## cAMP-dependent protein kinase type 3 (TPK3), Saccharomyces cerevisiae

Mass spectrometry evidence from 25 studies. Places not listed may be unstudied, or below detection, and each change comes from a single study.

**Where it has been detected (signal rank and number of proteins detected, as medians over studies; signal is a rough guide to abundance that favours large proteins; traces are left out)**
- cultured cells; #1900 of 3600 (22 studies, middle half 1200 to 2100)

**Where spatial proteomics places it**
- nucleus; yeast cells

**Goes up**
- Hsf1 depletion with Msn2/Msn4 deletion vs control strain, at 37 °C for 30 min — Saccharomyces cerevisiae anchor-away strain cells — 2.2x (n=3)
- 8 mM DTT (2 h) vs untreated — whole-cell homogenate of Saccharomyces cerevisiae (strain SSY122) cells grown in SCD medium — 1.7x (n=3)

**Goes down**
- 46 °C for 30 min vs 25 °C — soluble fraction of Saccharomyces cerevisiae cultures — quantified only in 25 °C (n=3)

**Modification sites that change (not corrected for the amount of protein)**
- S15 phosphorylation (P05986): starvation vs exponential growth — Saccharomyces cerevisiae BY4741 cells — 1.7x lower (n=2)
- S37 phosphorylation (P05986): nitrogen starvation vs exponential growth, wild type — Saccharomyces cerevisiae wild-type cells grown in synthetic dextrose complete medium — 1.9x lower (n=6)
- S55 phosphorylation (P05986): starvation vs exponential growth — Saccharomyces cerevisiae BY4741 cells — quantified only in Exponential (n=2)
- T22 phosphorylation (P05986): nitrogen starvation vs exponential growth, wild type — Saccharomyces cerevisiae wild-type cells grown in synthetic dextrose complete medium — 1.5x higher (n=6)
- T23 phosphorylation (P05986): starvation vs exponential growth — Saccharomyces cerevisiae BY4741 cells — 2.8x higher (n=2)
- T242 phosphorylation (P05986): starvation vs exponential growth — Saccharomyces cerevisiae BY4741 cells — 2.9x higher (n=2)
- T46 phosphorylation (P05986): nitrogen starvation vs exponential growth, wild type — Saccharomyces cerevisiae wild-type cells grown in synthetic dextrose complete medium — 1.6x higher (n=6)